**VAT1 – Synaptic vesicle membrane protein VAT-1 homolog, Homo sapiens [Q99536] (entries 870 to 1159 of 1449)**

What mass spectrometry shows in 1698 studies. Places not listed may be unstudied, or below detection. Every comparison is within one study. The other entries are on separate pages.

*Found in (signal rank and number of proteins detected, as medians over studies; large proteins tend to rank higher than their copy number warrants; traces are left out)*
- NCI-H292 cells | rank 1100 of 2000 (1 study)
- iPSC-derived neural stem cells | rank 980 of 1500 (1 study)
- A431/CCKBR cells | rank 1500 of 3500 (1 study)
- myocardium | rank 1300 of 2800 (1 study)
- urothelial cells (Homo sapiens with BK polyomavirus) | rank 2200 of 7500 (1 study)
- Mast97 cells | rank 2400 of 8700 (1 study)
- N/TERT-1 keratinocytes | rank 2100 of 6900 (1 study)
- SiHa cells (Homo sapiens with Human papillomavirus type 16) | rank 1600 of 3900 (1 study)
- CHME3 cells | rank 1600 of 3800 (1 study)
- SCC61 cells | rank 1500 of 3300 (1 study)
- MD55A3 cells | rank 2300 of 7700 (1 study)
- BeWo b30 cells | rank 1600 of 4000 (1 study)
- B-ALL cells | rank 1100 of 1800 (1 study)
- conventional CD4+ T cells | rank 1400 of 3000 (1 study)
- ACH-3P cells | rank 1300 of 2600 (1 study)
- MM.1S cells | rank 2000 of 5600 (8 studies, middle half 1400 to 2400)
- DLD-1 cells | rank 2000 of 5600 (6 studies, 1600 to 2500)
- H1944 cells | rank 1400 of 2700 (1 study)
- HBLAK cells | rank 1300 of 2400 (1 study)
- HEL92.1.7 cells | rank 2100 of 5800 (1 study)
- lymphoma cell lines | rank 2600 of 9100 (1 study)
- BT-474 cells | rank 2100 of 5800 (4 studies, 1100 to 3300)
- SU.86.86 cells | rank 2500 of 7900 (1 study)
- A431 cells | rank 2500 of 7900 (3 studies, 330 to 2700)
- SU-DIPGXIII cells | rank 1400 of 2600 (1 study)
- colorectal adenoma | rank 2000 of 5200 (2 studies, 610 to 3400)
- air-liquid interface bronchial epithelial cultures (Homo sapiens with Rhinovirus C) | rank 1200 of 1900 (1 study)
- HepaRG cells | rank 1400 of 2400 (1 study)
- soleus muscle | rank 2000 of 4700 (2 studies, 730 to 3300)
- LS1034 cells | rank 2600 of 7900 (1 study)
- LN-18 cells | rank 1400 of 2300 (1 study)
- umbilical cord blood | rank 1400 of 2200 (1 study)
- cervical squamous cell carcinoma cells | rank 2400 of 6300 (1 study)
- SQ20B cells | rank 1800 of 3200 (1 study)
- GSC456 glioblastoma stem cells | rank 2600 of 7000 (1 study)
- NCI-H929 cells | rank 3000 of 8500 (1 study)
- HD-MB03 cells | rank 2200 of 4300 (2 studies, 1300 to 3100)
- T cells | rank 1900 of 3000 (5 studies, 290 to 2300)
- BxPC-3 cells | rank 2000 of 3300 (3 studies, 850 to 2000)
- KG-1a cells | rank 2700 of 6000 (1 study)
- SK-BR-3 cells | rank 2700 of 5700 (2 studies, 2600 to 2800)
- activated CD4+ T cells | rank 2100 of 3400 (1 study)
- HMy2.C1R cells | rank 3800 of 7700 (1 study)
- AMO-1 cells | rank 3200 of 5300 (1 study)
- TIG-3 cells | rank 3800 of 6700 (1 study)

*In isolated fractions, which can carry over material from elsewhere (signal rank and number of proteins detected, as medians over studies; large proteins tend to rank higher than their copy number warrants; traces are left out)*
- 16HBE14o- cells, extracellular vesicles | rank 4 of 830 (1 study)
- endothelial cells, extracellular vesicles | rank 6 of 1100 (1 study)
- foreskin fibroblasts, cytoplasm | rank 21 of 5900 (1 study)
- engineered vascular tissue, soluble extract | rank 26 of 8100 (1 study)
- fibroblasts, mitochondria-enriched membranes | rank 62 of 3100 (1 study)
- A549 cells, late endosomes (Homo sapiens with Influenza A virus) | rank 100 of 7200 (1 study)
- 786-O cells, extracellular vesicles | rank 33 of 690 (1 study)
- engineered vascular tissue, ECM-enriched extract (guanidine) | rank 110 of 7800 (1 study)
- K562 cells, mitochondria | rank 76 of 3100 (1 study)
- iPSC-derived motor neurons, synaptosomes | rank 85 of 3300 (1 study)
- THP-1 macrophages, lipid droplets | rank 64 of 1600 (1 study)
- A549 cells, early endosomes (Homo sapiens with Influenza A virus) | rank 150 of 7400 (1 study)
- MDS-L cells, nucleus | rank 90 of 2400 (1 study)
- trophectoderm stem cells, extracellular vesicles | rank 89 of 2300 (1 study)
- fetal cortex cerebroids, insoluble extracellular matrix fraction | rank 96 of 2500 (1 study)
- seminal plasma, extracellular vesicles | rank 95 of 2200 (1 study)
- induced pluripotent stem cells, mitochondria-enriched membranes | rank 120 of 3300 (1 study)
- umbilical vein endothelial cells, mitochondria (Homo sapiens with Acinetobacter baumannii) | rank 110 of 2600 (1 study)
- MRC-5 cells, membranes | rank 94 of 1800 (2 studies, 76 to 110)
- lung, soluble fraction | rank 110 of 2300 (1 study)
- myoblasts, membranes | rank 140 of 3000 (1 study)
- brain microvascular endothelial cells, extracellular vesicles | rank 100 of 1500 (3 studies, 91 to 250)
- brain white matter, myelin | rank 180 of 4600 (1 study)
- spinal cord, synaptoneurosomes | rank 200 of 5500 (1 study)
- myotubes, culture medium | rank 140 of 2500 (1 study)
- umbilical vein endothelial cells, mitochondria | rank 160 of 2900 (1 study)
- breast adipose tissue, extracellular vesicles | rank 140 of 2300 (1 study)
- wound fluid, peptide fraction (<30 kDa filtrate) | rank 88 of 840 (1 study)
- aortic valve, extracellular vesicles | rank 91 of 900 (1 study)
- cerebral organoids, extracellular vesicles | rank 110 of 1300 (1 study)
- iPSC-derived astrocytes, extracellular vesicles | rank 180 of 3600 (1 study)
- virions (Human betaherpesvirus 5 with Homo sapiens) | rank 150 of 2300 (2 studies, 63 to 230)
- trophectoderm stem cells, nanovesicles | rank 150 of 2100 (1 study)
- neutrophils, cytosol | rank 130 of 1500 (1 study)
- spinal cord, insoluble fraction | rank 89 of 690 (1 study)
- HUVEC, culture medium | rank 190 of 3100 (1 study)
- adipocytes, mitochondria | rank 160 of 2000 (1 study)
- ARPE-19 cells, late endosomes | rank 170 of 2400 (1 study)
- metastatic melanoma tissue, extracellular vesicles | rank 280 of 6000 (1 study)
- OMM2.5 cells, extracellular vesicles | rank 140 of 1600 (1 study)
- placental mesenchymal stromal cells, extracellular vesicles | rank 110 of 880 (1 study)
- YTS-1 cells, extracellular vesicles | rank 74 of 410 (1 study)
- stromal vascular fraction, extracellular vesicles | rank 75 of 390 (1 study)
- adipocytes, culture medium | rank 150 of 1600 (1 study)
- cerebrospinal fluid, extracellular vesicles | rank 84 of 470 (1 study)
- iPSC-derived astrocytes, extracellular vesicles (Homo sapiens with JC polyomavirus) | rank 230 of 3600 (1 study)
- U2OS cells, mitochondrial membranes | rank 230 of 3600 (1 study)
- HIPEC cells, extracellular vesicles | rank 190 of 2200 (1 study)
- Expi293F cells, extracellular vesicles | rank 220 of 2900 (1 study)
- vascular smooth muscle cells, extracellular vesicles | rank 200 of 2300 (2 studies, 120 to 270)
- adipose-derived mesenchymal stromal cells, culture medium | rank 260 of 3700 (2 studies, 210 to 300)
- MDA-MB-231 cells, membranes | rank 280 of 4300 (1 study)
- HT-1197 cells, amyloid fraction | rank 160 of 1500 (1 study)
- skin, cellular extract | rank 160 of 1500 (1 study)
- HCT116 cells, membranes | rank 270 of 3800 (1 study)
- cancer-associated myofibroblasts, culture medium | rank 140 of 1000 (1 study)
- HPDE6-C7 cells, cell-derived extracellular matrix | rank 110 of 570 (1 study)
- iPSC-derived cortical neurons, insoluble fraction | rank 260 of 3200 (1 study)
- HIPEC cells, extracellular vesicles (Homo sapiens with Human betaherpesvirus 5) | rank 220 of 2300 (1 study)
- lung, extracellular vesicles | rank 200 of 1800 (1 study)
- HUVEC, extracellular vesicles (Homo sapiens with Zika virus) | rank 120 of 660 (1 study)
- IMR-90 cells, lysosomes | rank 180 of 1300 (1 study)
- Jurkat cells, extracellular vesicles | rank 270 of 3100 (2 studies, 240 to 300)
- SH-SY5Y cells, mitochondria | rank 270 of 3000 (1 study)
- IMR-90 cells, soluble fraction | rank 420 of 7100 (1 study)
- apoptotic bodies, extracellular vesicles | rank 240 of 2200 (1 study)
- HEK293F cells, cytoplasm | rank 390 of 5700 (1 study)
- substantia nigra, synaptosomes | rank 170 of 1100 (1 study)
- fibroblasts, virions (human cytomegalovirus with Homo sapiens) | rank 100 of 400 (1 study)
- circulating angiogenic cells, culture medium | rank 180 of 1100 (1 study)
- mesenchymal stromal cells, extracellular vesicles | rank 250 of 2200 (1 study)
- cardiac progenitor cells, extracellular vesicles | rank 180 of 1100 (1 study)
- MDA-MB-231 cells, extracellular vesicles | rank 240 of 1800 (6 studies, 120 to 480)
- Jurkat cells, SMA-resistant membranes | rank 210 of 1500 (1 study)
- AGS cells, extracellular vesicles (Homo sapiens with Helicobacter pylori) | rank 220 of 1600 (1 study)
- U2OS cells, mitochondria-enriched membranes | rank 350 of 3900 (1 study)
- BEAS-2B cells, cytoplasm | rank 350 of 3800 (1 study)
- iPSC-derived astrocytes, culture medium | rank 320 of 3100 (1 study)
- amniotic fluid, extracellular vesicles | rank 330 of 3400 (3 studies, 240 to 490)
- carotid atherosclerotic plaque, extracellular vesicles | rank 170 of 900 (1 study)
- rhabdomyosarcoma cells, membranes | rank 390 of 4500 (1 study)
- amniotic epithelial cells, culture medium | rank 170 of 890 (1 study)
- K562 cells, lysosomes | rank 360 of 3700 (1 study)
- monocyte-derived macrophages, cell surface | rank 180 of 890 (1 study)
- MHCCLM3 cells, extracellular vesicles | rank 230 of 1500 (1 study)
- MCF10A cells, extracellular vesicles | rank 280 of 2100 (1 study)
- ARPE-19 cells, early endosomes | rank 310 of 2600 (1 study)
- fibroblasts, organelles (Homo sapiens with Murine respirovirus) | rank 510 of 6700 (1 study)
- angular gyrus, Sarkosyl-soluble fraction | rank 400 of 4000 (1 study)
- MDA-MB-231 cells, sheddome supernatant | rank 290 of 2100 (1 study)
- urine, extracellular vesicles | rank 270 of 1700 (6 studies, 56 to 610)
- HCT116 cells, cytoplasm | rank 350 of 3000 (2 studies, 240 to 460)
- PANC-1 cells, extracellular vesicles | rank 330 of 2500 (1 study)
- AGS cells, extracellular vesicles | rank 250 of 1400 (1 study)
- saliva, extracellular vesicles | rank 200 of 900 (2 studies, 160 to 240)
- neutrophils, neutrophil extracellular traps | rank 170 of 640 (1 study)
- adipocytes, extracellular vesicles | rank 200 of 920 (1 study)
- angular gyrus, sarkosyl-insoluble fraction | rank 590 of 7500 (1 study)
- MCF7 cells, extracellular vesicles | rank 350 of 2600 (1 study)
- kidney organoids, cellular fraction | rank 440 of 4100 (1 study)
- MDA-MB-231 cells, culture medium | rank 370 of 2700 (3 studies, 320 to 750)
- N/TERT keratinocytes, culture medium | rank 190 of 740 (1 study)
- HUVEC, extracellular matrix deposit | rank 290 of 1700 (1 study)
- amniotic mesenchymal stem cells, culture medium | rank 220 of 970 (1 study)
- fibroblasts, mitochondria | rank 340 of 2300 (1 study)
- HEK293 cells, mitochondria | rank 600 of 6900 (3 studies, 550 to 1000)
- neuroblastoma xenograft, plasma membrane | rank 470 of 4300 (1 study)
- NCCIT cells, membranes | rank 420 of 3400 (1 study)
- foreskin fibroblasts, nucleus | rank 490 of 4500 (1 study)
- fibroblasts, organelles | rank 600 of 6700 (1 study)
- aorta, anion exchange late peak | rank 250 of 1200 (1 study)
- NBL-S cells, plasma membrane | rank 510 of 4800 (1 study)
- hippocampus, RIPA buffer extract | rank 470 of 4200 (1 study)
- SW480 cells, extracellular vesicles | rank 300 of 1600 (2 studies, 240 to 360)
- fetal cortex cerebroids, cellular CHAPS-soluble fraction | rank 400 of 2700 (1 study)
- omentum, extracellular matrix | rank 210 of 730 (1 study)
- NCI-H358 cells in decellularized lung scaffold, extracellular matrix extract (Homo sapiens with Rattus norvegicus) | rank 420 of 3000 (1 study)
- HEK293T cells, mitochondria | rank 400 of 2800 (2 studies, 300 to 500)
- brain microvascular endothelial cells, extracellular vesicles (Homo sapiens with Escherichia coli) | rank 270 of 1200 (1 study)
- white matter, extracellular vesicles | rank 460 of 3500 (1 study)
- liver, microsomes | rank 490 of 3800 (1 study)
- K562 cells, mitochondria insoluble fraction | rank 420 of 2700 (1 study)
- HEK293 cells, soluble fraction | rank 530 of 4300 (1 study)
- aorta, heparin cation exchange peak | rank 350 of 1900 (1 study)
- JEG-3 cells, extracellular vesicles | rank 320 of 1600 (1 study)
- HAP1 cells, mitochondria | rank 420 of 2700 (1 study)
- JEG-3 cells, extracellular vesicles (Homo sapiens with Zika virus) | rank 330 of 1600 (1 study)
- ARPE-19 cells, extracellular vesicles | rank 340 of 1700 (1 study)
- N/TERT keratinocytes, cell surface | rank 440 of 2800 (1 study)
- fetal cortex cerebroids, soluble ECM fraction | rank 440 of 2800 (1 study)
- C91/PL cells, virions (Homo sapiens with Human T-lymphotropic virus 1) | rank 380 of 2100 (1 study)
- pancreatic cancer cell lines, cell surface | rank 500 of 3600 (1 study)
- NGP cells, plasma membrane | rank 620 of 5500 (1 study)
- MDA-MB-231 cells, cytosol | rank 550 of 4200 (1 study)
- bone marrow mesenchymal stem cells, culture medium | rank 250 of 870 (1 study)
- aorta, whole extract | rank 300 of 1200 (1 study)
- glomerulus, cellular fraction | rank 410 of 2300 (1 study)
- kidney organoids, extracellular matrix | rank 510 of 3500 (1 study)
- Caco-2 cells, extracellular vesicles | rank 360 of 1700 (1 study)
- LN-308 cells, culture medium | rank 280 of 1100 (1 study)
- prefrontal cortex, large extracellular vesicles | rank 280 of 1100 (1 study)
- MOLM-14 cells, extracellular vesicles | rank 460 of 2800 (1 study)
- HEK293F cells, microsomes | rank 530 of 3500 (1 study)
- skin, amyloid fibril extract | rank 390 of 1900 (1 study)
- NLF cells, plasma membrane | rank 590 of 4300 (1 study)
- brain microvascular endothelial cells, culture medium | rank 380 of 1700 (1 study)
- fibroblasts, cytosol | rank 710 of 6100 (1 study)
- aorta, anion exchange early peak | rank 320 of 1200 (1 study)
- pancreatic stellate cells, culture medium | rank 420 of 2100 (1 study)
- IMR-90 cells, insoluble fraction | rank 780 of 7300 (1 study)
- glioma cells, extracellular vesicles | rank 290 of 980 (1 study)
- LNCaP cells, extracellular vesicles | rank 570 of 3800 (1 study)
- appendix, lysosome-enriched fraction | rank 430 of 2100 (1 study)
- LAPC-4 cells, extracellular vesicles | rank 700 of 5600 (1 study)
- HCT116 cells, extracellular vesicles | rank 400 of 1800 (1 study)
- kidney tubulointerstitium, cellular fraction | rank 430 of 2000 (1 study)
- C-33 A cells, cytoplasm | rank 460 of 2300 (1 study)
- breast fibroblasts, extracellular vesicles | rank 330 of 1100 (1 study)
- HepG2 cells, culture medium | rank 330 of 1100 (1 study)
- coronary artery endothelial cells, nucleus | rank 350 of 1200 (1 study)
- IMR-5 cells, plasma membrane | rank 680 of 4500 (1 study)
- breast cancer cell lines, culture medium | rank 390 of 1500 (1 study)
- K562 cells, mitochondria soluble fraction | rank 480 of 2200 (1 study)
- fibroblasts, cytosol (Homo sapiens with Murine respirovirus) | rank 800 of 5900 (1 study)
- K562 cells, lysosomal insoluble fraction | rank 620 of 3600 (1 study)
- ascites, extracellular vesicles | rank 420 of 1600 (2 studies, 330 to 510)
- HEK293T cells, lysosomes | rank 550 of 2700 (1 study)
- MHCC97L cells, extracellular vesicles | rank 400 of 1500 (1 study)
- RKO cells, culture medium | rank 500 of 2200 (1 study)
- pancreatic stellate cells, cell surface | rank 450 of 1800 (1 study)
- cerebral cortex, synaptoneurosomes | rank 780 of 5400 (1 study)
- cerebral cortex, microvessels | rank 850 of 6100 (1 study)
- BJ fibroblasts, protein aggregates | rank 430 of 1500 (1 study)
- HEK293F cells, cytosol | rank 600 of 2900 (1 study)
- SH-SY5Y cells, plasma membrane | rank 760 of 4600 (1 study)
- glioblastoma cells, mitochondria-associated membranes | rank 980 of 7500 (1 study)
- HS-5 cells, culture medium | rank 500 of 1900 (1 study)
- induced pluripotent stem cells, culture medium | rank 450 of 1600 (1 study)
- substantia nigra, neuromelanin granules | rank 480 of 1800 (1 study)
- dental pulp stem cells, culture medium | rank 550 of 2300 (1 study)
- HEK293T cells, extracellular vesicles | rank 540 of 2100 (3 studies, 490 to 670)
- Caco-2 cells, culture medium | rank 530 of 2100 (2 studies, 460 to 600)
- P493-6 cells, membranes | rank 610 of 2700 (1 study)
- naive pluripotent stem cells, chromatin | rank 870 of 5600 (1 study)
- HEK293 cells, culture medium | rank 590 of 2500 (1 study)
- THP-1 cells, culture medium | rank 520 of 2000 (1 study)
- Caco-2 cells, membranes | rank 600 of 2600 (1 study)
- cancer-associated fibroblasts, culture medium | rank 770 of 4100 (1 study)
- retinal pigment epithelium, mitochondria-enriched fraction | rank 790 of 4100 (1 study)
- ASC52telo cells, extracellular vesicles | rank 750 of 3700 (1 study)
- AC16 cells, extracellular vesicles | rank 560 of 2000 (1 study)
- Ewing sarcoma xenograft tumors, plasma membrane (Homo sapiens with Mus musculus) | rank 540 of 1800 (1 study)
- HT-29 cells, extracellular vesicles | rank 620 of 2300 (1 study)
- MDA-MB-231 cells, nucleus | rank 870 of 4600 (1 study)
- Man-13 embryonic stem cells, culture medium | rank 620 of 2300 (1 study)
- pancreatic cancer cell lines, culture medium | rank 720 of 2900 (2 studies, 500 to 950)
- Kelly cells, plasma membrane | rank 770 of 3400 (1 study)
- PANC-1 cells, culture medium | rank 720 of 2800 (1 study)
- brain, sarkosyl-insoluble fraction | rank 680 of 2500 (1 study)
- SW480 cells, culture medium | rank 650 of 2200 (1 study)
- fibroblasts, nucleus (Homo sapiens with Murine respirovirus) | rank 1100 of 6600 (1 study)
- 3D bone model, culture medium | rank 660 of 2300 (1 study)
- fibroblasts, nucleus | rank 1100 of 6600 (1 study)
- HCT116 cells, culture medium | rank 700 of 2500 (1 study)
- SK-N-AS cells, plasma membrane | rank 940 of 4400 (1 study)
- Huh7 cells, cytoplasm | rank 1100 of 5700 (1 study)
- nasal epithelial cells, mucus | rank 910 of 4000 (1 study)
- iPSC-derived cardiac fibroblast matrix, decellularized extracellular matrix | rank 1100 of 5700 (1 study)
- HCT116 cells, nucleus | rank 980 of 4100 (2 studies, 980 to 990)
- HEK293 cells, cytosol | rank 910 of 3500 (1 study)
- PC-3 cells, membranes | rank 1100 of 4600 (1 study)
- PC-3 cells, extracellular vesicles | rank 950 of 3600 (1 study)
- bronchial epithelial cells, mucus | rank 1000 of 4000 (1 study)
- PNT2 cells, membranes | rank 890 of 3000 (1 study)
- lung cancer cell lines, culture medium | rank 1000 of 4100 (1 study)
- liver, low-speed pellet | rank 1000 of 3600 (1 study)
- SK-N-BE(2)-C cells, plasma membrane | rank 1200 of 4900 (1 study)
- NB-EBC1 cells, plasma membrane | rank 1400 of 5000 (1 study)
- K562 cells, NP-40-soluble fraction | rank 1500 of 5400 (1 study)

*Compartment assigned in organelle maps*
- cytoplasm | MRC-5 cells, fibroblasts
- cytosol | NCI-H1975 cells, NCI-H2009 cells, SGBS preadipocytes, HaCaT cells

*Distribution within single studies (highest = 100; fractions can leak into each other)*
- skin cancer cell lines 100, biliary tract cancer cell lines 96, pleura cancer cell lines 81, autonomic ganglia cancer cell lines 68, down to upper aerodigestive tract cancer cell lines 14
- MDA-MB-157 cells 100, HCC38 cells 89, SUM149PT cells 80, T47D cells 59, down to CAL-51 cells 38
- cortical neurons 100, induced pluripotent stem cells 61, neural progenitor cells 21
- hepatic stellate cells 100, liver sinusoidal endothelial cells 47, Kupffer cells 37, hepatocytes 11
- foreskin fibroblasts 100, embryoid bodies 43, induced pluripotent stem cells 37
- induced pluripotent stem cells 100, HT-29 cells 55, RKO cells 50
- ECRF24 cells 100, ACHN cells 66, A-498 cells 61, Caki-2 cells 34, down to Caki-1 cells 26
- MDA-MB-415 cells 100, HCC1937 cells 97, T47D cells 64, MCF7 cells 37, down to BT-20 cells 14
- MM1 cells 100, HL-60 cells 80, U-937 cells 80, Mono-Mac-6 cells 80, down to SD-1 cells 1
- SH-4 cells 100, SK-MEL-3 cells 89, SK-MEL-1 cells 86, G-361 cells 66, down to A375 cells 13
- Jurkat cells 100, CCRF-HSB-2 cells 88, MOLT-3 cells 75, MOLT-16 cells 72, down to 697 cells 19
- TT cells 100, COR-L24 cells 55, KYSE-270 cells 44, SU.86.86 cells 19
- AsPC-1 cells 100, PL45 cells 71, Hs 766T cells 52, MIA PaCa-2 cells 29
- foreskin fibroblasts 100, embryonic stem cells 28, 2102Ep cells 27
- spinal cord 100, subplate 84, cerebellar white matter 75, dorsal subventricular zone 60, down to cerebral cortex 25
- HFE cells 100, MKN cells 48, NUGC cells 39
- HUVEC 100, iPSC-derived endothelial cells 54, induced pluripotent stem cells 16
- fractions of trophectoderm stem cells: extracellular vesicles 100, nanovesicles 45, whole 28
- Jurkat cells 100, SK-N-AS cells 75, HEK293T cells 25, CAL-33 cells 6
- HLE cells 100, SNU-387 cells 99, HepG2 cells 97, PLC/PRF/5 cells 97, down to SNU-182 cells 48
- SK-MEL-2 cells 100, LPS141 cells 49, Jurkat cells 44, K562 cells 40, down to A431 cells 12
- H929 cells extracellular vesicles 100, U266 cells extracellular vesicles 14, MM.1S cells extracellular vesicles 1
- cancer-associated fibroblasts culture medium 100, pancreatic cancer cell lines culture medium 87, lung cancer cell lines culture medium 72, colorectal cancer cell lines culture medium 50
- SW1990 cells 100, Panc 10.05 cells 98, AsPC-1 cells 86, HPAC cells 37, down to MIA PaCa-2 cells 12